## calr3a Calreticulin in Danio rerio [Q6PE26]

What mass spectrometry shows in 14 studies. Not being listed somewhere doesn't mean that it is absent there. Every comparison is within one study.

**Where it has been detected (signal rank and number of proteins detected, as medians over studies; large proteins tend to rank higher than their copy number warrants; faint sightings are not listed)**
  gastrointestinal tract	#60 of 1700 (1 study)
  PAC2 cells	#240 of 6400 (1 study)
  liver	#180 of 3000 (2 studies, 75 to 280)
  sperm	#290 of 4700 (1 study)
  gut	#110 of 480 (1 study)
  endothelial cells	#240 of 2000 (1 study)
  eye	#290 of 2700 (1 study)
  larval trunk	#430 of 5700 (1 study)
  embryo	#240 of 1500 (3 studies, 210 to 450)
  testis	#210 of 1100 (1 study)
  heart atrium	#280 of 830 (1 study)
  heart	#660 of 1200 (1 study)

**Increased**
  day 28 (late stationary phase) vs day 4 (early exponential phase) — zebrafish PAC2 embryonic cell line cultured cells — 1.5x (n=3)
  day 18 (early stationary phase) vs day 7 (mid-exponential phase) — zebrafish PAC2 embryonic cell line cultured cells — 1.8x (n=3)